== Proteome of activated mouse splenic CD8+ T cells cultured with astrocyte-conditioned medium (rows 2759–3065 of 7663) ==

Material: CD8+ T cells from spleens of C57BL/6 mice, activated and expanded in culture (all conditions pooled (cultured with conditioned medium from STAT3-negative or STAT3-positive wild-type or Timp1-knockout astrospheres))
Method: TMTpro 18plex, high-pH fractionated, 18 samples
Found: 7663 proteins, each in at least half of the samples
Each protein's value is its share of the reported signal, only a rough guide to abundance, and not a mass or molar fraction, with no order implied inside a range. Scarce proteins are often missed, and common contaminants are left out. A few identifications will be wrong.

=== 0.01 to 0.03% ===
Aladin (Aaas); Mitochondrial potassium channel ATP-binding subunit (Abcb8); Peroxisomal acyl-coenzyme A oxidase 3 (Acox3); Gamma-adducin (Add3); Adhesion G protein-coupled receptor E5 (Adgre5); 2-aminoethanethiol dioxygenase (Ado); Delta-aminolevulinic acid dehydratase (Alad); AP-1 complex subunit sigma-1A (Ap1s1); DCC-interacting protein 13-beta (Appl2); ADP-ribosylation factor-like protein 8B (Arl8b); Breast cancer type 1 susceptibility protein homolog (Brca1); Bromodomain-containing protein 3 (Brd3); Caspase-1 (Casp1); Coiled-coil domain-containing protein 50 (Ccdc50); Calponin-3 (Cnn3); Ubiquinone biosynthesis protein COQ9, mitochondrial (Coq9); Coronin-2A (Coro2a).
Carboxypeptidase D (Cpd); Carboxypeptidase E (Cpe); Protein disulfide isomerase Creld1 (Creld1); Cysteine and glycine-rich protein 1 (Csrp1); Spliceosome-associated protein CWC15 homolog (Cwc15); DAZ-associated protein 1 (Dazap1); D-dopachrome decarboxylase (Ddt); Probable ATP-dependent RNA helicase DDX47 (Ddx47); Dynein axonemal assembly factor 10 (Dnaaf10); DnaJ homolog subfamily B member 4 (Dnajb4); Delta(3,5)-Delta(2,4)-dienoyl-CoA isomerase, mitochondrial (Ech1); Histone-lysine N-methyltransferase EHMT1 (Ehmt1); Endoplasmic reticulum-Golgi intermediate compartment protein 1 (Ergic1); Persulfide dioxygenase ETHE1, mitochondrial (Ethe1); Peptidyl-prolyl cis-trans isomerase FKBP10 (Fkbp10); Peptidyl-prolyl cis-trans isomerase FKBP2 (Fkbp2); Fibronectin type-III domain-containing protein 3A (Fndc3a).
Protein farnesyltransferase/geranylgeranyltransferase type-1 subunit alpha (Fnta); Focadhesin (Focad); FAD-dependent oxidoreductase domain-containing protein 1 (Foxred1); N-acetylgalactosamine kinase (Galk2); Lysophospholipase D GDPD1 (Gdpd1); GDP-L-fucose synthase (Gfus); GMP reductase 1 (Gmpr); Guanine nucleotide-binding protein G(i) subunit alpha-3 (Gnai3); Golgi integral membrane protein 4 (Golim4); Glutathione S-transferase A4 (Gsta4); Glutathione S-transferase Mu 5 (Gstm5); Estradiol 17-beta-dehydrogenase 11 (Hsd17b11); Islet cell autoantigen 1 (Ica1); Isopentenyl-diphosphate Delta-isomerase 1 (Idi1); Antiviral innate immune response effector IFIT1 (Ifit1); Integrator complex subunit 2 (Ints2); Importin-8 (Ipo8).
Interferon regulatory factor 2-binding protein 2 (Irf2bp2); Interferon-stimulated 20 kDa exonuclease-like 2 (Isg20l2); Kinesin light chain 2 (Klc2); Kynurenine--oxoglutarate transaminase 3 (Kyat3); La-related protein 4B (Larp4b); Ribosomal biogenesis protein LAS1L (Las1l); DISP complex protein LRCH3 (Lrch3); T-lymphocyte surface antigen Ly-9 (Ly9); Dual specificity mitogen-activated protein kinase kinase 4 (Map2k4); Mitochondrial antiviral-signaling protein (Mavs); Methylcrotonoyl-CoA carboxylase beta chain, mitochondrial (Mccc2); Methyl-CpG-binding protein 2 (Mecp2); Maternal embryonic leucine zipper kinase (Melk); Lactadherin (Mfge8); Mitotic deacetylase associated SANT domain protein (Mideas); E3 ubiquitin-protein ligase makorin-2 (Mkrn2); Target of rapamycin complex subunit LST8 (Mlst8).
MMS19 nucleotide excision repair protein homolog (Mms19); Mortality factor 4-like protein 2 (Morf4l2); 55 kDa erythrocyte membrane protein (Mpp1); Large ribosomal subunit protein uL10m (Mrpl10); Large ribosomal subunit protein uL11m (Mrpl11); Metaxin-1 (Mtx1); Nuclear cap-binding protein subunit 2 (Ncbp2); BOS complex subunit NCLN (Ncln); Nuclear receptor corepressor 2 (Ncor2); NADH dehydrogenase [ubiquinone] iron-sulfur protein 8, mitochondrial (Ndufs8); Neuroguidin (Ngdn); NK-tumor recognition protein (Nktr); RNA-binding protein NOB1 (Nob1); Polynucleotide 5'-hydroxyl-kinase NOL9 (Nol9); Ribosome biogenesis protein NOP53 (Nop53); Nucleolar protein 9 (Nop9); Cleavage and polyadenylation specificity factor subunit 5 (Nudt21).
Nucleolar and spindle-associated protein 1 (Nusap1); 2'-5'-oligoadenylate synthase 1A (Oas1a); Origin recognition complex subunit 2 (Orc2); Polyadenylate-binding protein-interacting protein 1 (Paip1); Gamma-parvin (Parvg); Programmed cell death protein 5 (Pdcd5); Pyruvate dehydrogenase protein X component, mitochondrial (Pdhx); PDZ and LIM domain protein 1 (Pdlim1); PDZ and LIM domain protein 7 (Pdlim7); 6-phosphofructo-2-kinase/fructose-2, 6-biphosphatase 3 splice variant 2 (Pfkfb3); PHD finger-like domain-containing protein 5A (Phf5a); 14 kDa phosphohistidine phosphatase (Phpt1); 1-phosphatidylinositol 3-phosphate 5-kinase (Pikfyve); Perilipin-2 (Plin2); DNA polymerase delta subunit 2 (Pold2); Nuclear inhibitor of protein phosphatase 1 (Ppp1r8); Guanine nucleotide-exchange factor SEC12 (Preb).
Helicase ARIP4 (Rad54l2); Ras GTPase-activating protein 2 (Rasa2); RNA-binding protein 33 (Rbm33); RNA-binding protein 8A (Rbm8a); RAB11-binding protein RELCH (Relch); E3 ubiquitin-protein ligase RING1 (Ring1); Reactive oxygen species modulator 1 (Romo1); Large ribosomal subunit protein uL24 (Rpl26); Large ribosomal subunit protein eL32 (Rpl32); Ras-related GTP-binding protein A (Rraga/Rragb); Sacsin (Sacs); SR-related and CTD-associated factor 4 (Scaf4); Protein transport protein Sec61 subunit beta (Sec61b); Septin-6 (Septin6); Small EDRK-rich factor 2 (Serf2); Histone-lysine N-methyltransferase SETD1A (Setd1a); Histone-lysine N-methyltransferase SETDB1 (Setdb1).
Probable helicase senataxin (Setx); SH2 domain-containing protein 3C (Sh2d3c); SH3 and PX domain-containing protein 2B (Sh3pxd2b); Serine/threonine-protein kinase SIK3 (Sik3); Tricarboxylate transport protein, mitochondrial (Slc25a1); Mothers against decapentaplegic homolog 2 (Smad2); U1 small nuclear ribonucleoprotein A (Snrpa); Beta-2-syntrophin (Sntb2); SPT3, SAGA and STAGA complex component (Supt3); Translational activator of cytochrome c oxidase 1 (Taco1); TBC1 domain family member 10A (Tbc1d10a); TBC1 domain family member 4 (Tbc1d4); Terminal nucleotidyltransferase 4B (Tent4b); Nucleolysin TIAR (Tial1); Serine/threonine-protein kinase tousled-like 2 (Tlk2); Transmembrane 9 superfamily member 1 (Tm9sf1); Transmembrane emp24 domain-containing protein 3 (Tmed3).
Traf2 and NCK-interacting protein kinase (Tnik); TNFAIP3-interacting protein 1 (Tnip1); Transformer-2 protein homolog beta (Tra2b); Tumor susceptibility gene 101 protein (Tsg101); Tetratricopeptide repeat protein 1 (Ttc1); Thioredoxin domain-containing protein 12 (Txndc12); Thioredoxin domain-containing protein 17 (Txndc17); Ubiquitin-like modifier-activating enzyme 5 (Uba5); Ubiquitin-conjugating enzyme E2 L3 (Ube2l3); Ubiquinol-cytochrome c reductase complex assembly factor 2 (Uqcc2); Vesicle-associated membrane protein 7 (Vamp7); GATOR2 complex protein WDR59 (Wdr59); tRNA (34-2'-O)-methyltransferase regulator WDR6 (Wdr6); Protein Wiz (Wiz); Zinc finger and BTB domain-containing protein 11 (Zbtb11); Zinc finger MYND domain-containing protein 11 (Zmynd11); BUB3-interacting and GLEBS motif-containing protein ZNF207 (Znf207).
Zinc finger Ran-binding domain-containing protein 2 (Zranb2); Outer kinetochore KNL1 complex subunit ZWINT (Zwint).

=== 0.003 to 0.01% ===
Disintegrin and metalloproteinase domain-containing protein 17 (Adam17); Putative adenosylhomocysteinase 3 (Ahcyl2); AT-rich interactive domain-containing protein 1B (Arid1b); Activating signal cointegrator 1 complex subunit 2 (Ascc2); Arginyl-tRNA--protein transferase 1 (Ate1); Phospholipid-transporting ATPase 11C (Atp11c); ATP synthase F(0) complex subunit f, mitochondrial (Atp5mf); Probable phospholipid-transporting ATPase IIB (Atp9b); Lipid droplet-regulating VLDL assembly factor AUP1 (Aup1).
BRISC and BRCA1-A complex member 1 (Babam1); BAG family molecular chaperone regulator 5 (Bag5); B-cell receptor-associated protein 29 (Bcap29); 3'(2'),5'-bisphosphate nucleotidase 1 (Bpnt1); Chromobox protein homolog 8 (Cbx8); Cyclin-A2 (Ccna2); CD109 antigen (Cd109); Cell division cycle-associated protein 2 (Cdca2); CGG triplet repeat-binding protein 1 (Cggbp1).
Chromosome alignment-maintaining phosphoprotein 1 (Champ1); Rab proteins geranylgeranyltransferase component A 1 (Chm); COP9 signalosome complex subunit 7a (Cops7a); Ubiquitin carboxyl-terminal hydrolase CYLD (Cyld); mRNA-decapping enzyme 1A (Dcp1a); DCN1-like protein 5 (Dcun1d5); DNA fragmentation factor subunit alpha (Dffa); D-glutamate cyclase, mitochondrial (Dglucy); Protein diaphanous homolog 3 (Diaph3).
DnaJ homolog subfamily C member 25 (Dnajc25); Dipeptidyl peptidase 8 (Dpp8); Evolutionarily conserved signaling intermediate in Toll pathway, mitochondrial (Ecsit); Eukaryotic translation initiation factor 1A (Eif1a); Endoplasmic reticulum-Golgi intermediate compartment protein 3 (Ergic3); Protein FAM91A1 (Fam91a1); Formin-binding protein 4 (Fnbp4); Protein FRG1 (Frg1); Alpha-ketoglutarate-dependent dioxygenase FTO (Fto).
FUN14 domain-containing protein 2 (Fundc2); Glutamate--cysteine ligase catalytic subunit (Gclc); Growth hormone-inducible transmembrane protein (Ghitm); GTPase IMAP family member 3 (Gimap3); Glutaredoxin-related protein 5, mitochondrial (Glrx5); Guanine nucleotide-binding protein G(I)/G(S)/G(T) subunit beta-1 (Gnb1); Guanine nucleotide-binding protein-like 3-like protein (Gnl3l); Glycogen synthase kinase-3 alpha (Gsk3a); Glycogenin-1 (Gyg1).
Glycogen [starch] synthase, muscle (Gys1); Histone H1.0 (H1-0); Very-long-chain (3R)-3-hydroxyacyl-CoA dehydratase 2 (Hacd2); HAUS augmin-like complex subunit 5 (Haus5); 3-hydroxyisobutyrate dehydrogenase, mitochondrial (Hibadh); High mobility group protein B3 (Hmgb3); Interferon-activable protein 203 (Ifi203); Interferon-induced 35 kDa protein homolog (Ifi35); Interferon-induced protein with tetratricopeptide repeats 3 (Ifit3).
Inositol monophosphatase 2 (Impa2); Lysine-specific demethylase 6A (Kdm6a); Protein KHNYN (Khnyn); Kinesin-like protein KIF1B (Kif1b); Kinesin-like protein KIF21B (Kif21b); Histone-lysine N-methyltransferase 2A (Kmt2a); Lysosome-associated membrane glycoprotein 1 (Lamp1); Lysosome-associated membrane glycoprotein 2 (Lamp2); Lysocardiolipin acyltransferase 1 (Lclat1).
LIM domain only 7 (Lmo7); Leucine-rich repeat and calponin homology domain-containing protein 4 (Lrch4); Protein LSM12 (Lsm12); Melanoma-associated antigen D1 (Maged1); Amine oxidase [flavin-containing] A (Maoa); Mitogen-activated protein kinase kinase kinase kinase 1 (Map4k1); Mediator of RNA polymerase II transcription subunit 17 (Med17); Mitofusin-1 (Mfn1); Alpha-1,3-mannosyl-glycoprotein 2-beta-N-acetylglucosaminyltransferase (Mgat1).
Large ribosomal subunit protein bL21m (Mrpl21); Small ribosomal subunit protein uS17m (Mrps17); Methionine synthase (Mtr); Nascent polypeptide-associated complex subunit alpha, muscle-specific form (Naca); Alpha-N-acetylgalactosaminidase (Naga); Gamma-soluble NSF attachment protein (Napg); ATP-dependent (S)-NAD(P)H-hydrate dehydratase (Naxd); Bifunctional heparan sulfate N-deacetylase/N-sulfotransferase 1 (Ndst1); NADH dehydrogenase [ubiquinone] iron-sulfur protein 5 (Ndufs5).
Glycylpeptide N-tetradecanoyltransferase 2 (Nmt2); 5'(3')-deoxyribonucleotidase, cytosolic type (Nt5c); 7-methylguanosine phosphate-specific 5'-nucleotidase (Nt5c3b); Diphosphoinositol polyphosphate phosphohydrolase 1 (Nudt3); Oxysterol-binding protein-related protein 1 (Osbpl1a); Poly(rC)-binding protein 1 (Pcbp1); Peroxisomal membrane protein PEX14 (Pex14); Phosphatidylinositol 3-kinase catalytic subunit type 3 (Pik3c3); Phosphatidylinositol 4,5-bisphosphate 3-kinase catalytic subunit gamma isoform (Pik3cg).
Phosphatidylinositol 5-phosphate 4-kinase type-2 alpha (Pip4k2a); Pleckstrin homology domain-containing family O member 2 (Plekho2); DNA-directed RNA polymerase, mitochondrial (Polrmt); Peptidyl-prolyl cis-trans isomerase-like 3 (Ppil3); Protein phosphatase 3 catalytic subunit alpha (Ppp3ca); Serine/threonine-protein phosphatase 4 regulatory subunit 3B (Ppp4r3b); Polyglutamine-binding protein 1 (Pqbp1); Proteasome subunit alpha type-5 (Psma5); Prostaglandin reductase-3 (Ptgr3).
Uncharacterized protein KIAA1143 homolog (Q8K039); Ras-related protein Rab-21 (Rab21); Ras-related protein Rab-24 (Rab24); Ras-related C3 botulinum toxin substrate 1 (Rac1/Rac3); Rac GTPase-activating protein 1 (Racgap1); RNA-binding motif, single-stranded-interacting protein 1 (Rbms1); Mitochondrial Rho GTPase 2 (Rhot2); Ras and Rab interactor 3 (Rin3); 2-5A-dependent ribonuclease (Rnasel).
Large ribosomal subunit protein uL22 (Rpl17); Large ribosomal subunit protein uL15 (Rpl27a); Regulatory-associated protein of mTOR (Rptor); Ribosomal RNA-processing protein 7 homolog A (Rrp7a); Ribosomal RNA-processing protein 8 (Rrp8); Store-operated calcium entry-associated regulatory factor (Saraf); Secretory carrier-associated membrane protein 1 (Scamp1); Lysosome membrane protein 2 (Scarb2); Protein transport protein Sec24A (Sec24a).
Sentrin-specific protease 3 (Senp3); Splicing factor 3B subunit 4 (Sf3b4); Choline transporter-like protein 2 (Slc44a2); SWI/SNF-related matrix-associated actin-dependent regulator of chromatin subfamily D member 1 (Smarcd1); Synaptosomal-associated protein 29 (Snap29); Protein Spindly (Spdl1); Cytospin-A (Specc1l); Proto-oncogene tyrosine-protein kinase Src (Src); Signal recognition particle 9 kDa protein (Srp9).
Signal recognition particle receptor subunit beta (Srprb); Signal transducing adapter molecule 1 (Stam); STING ER exit protein (Steep1); Syntaxin-binding protein 3 (Stxbp3); TAF15 RNA polymerase II, TATA box binding protein (TBP)-associated factor (Taf15); Phosphatidate cytidylyltransferase, mitochondrial (Tamm41); Protein TASOR (Tasor); Protein TASOR 2 (Tasor2); TBC1 domain family member 5 (Tbc1d5).
Tubulin-specific chaperone C (Tbcc); Testis-expressed protein 2 (Tex2); Trans-Golgi network integral membrane protein 1 (Tgoln1/Tgoln2); THO complex subunit 6 homolog (Thoc6); THO complex subunit 7 homolog (Thoc7); Trafficking protein particle complex subunit 4 (Trappc4); Trafficking protein particle complex subunit 9 (Trappc9); tRNA (guanine(26)-N(2))-dimethyltransferase (Trmt1); TSC22 domain family protein 4 (Tsc22d4).
Tubulin beta-2A chain (Tubb2a); Ubiquitin-conjugating enzyme E2 J1 (Ube2j1); Ubiquitin-like protein 5 (Ubl5); Ubiquitin-like domain-containing CTD phosphatase 1 (Ublcp1); E3 ubiquitin-protein ligase UHRF2 (Uhrf2); Something about silencing protein 10 (Utp3); Vacuolar protein-sorting-associated protein 25 (Vps25); tRNA (guanine-N(7)-)-methyltransferase non-catalytic subunit WDR4 (Wdr4).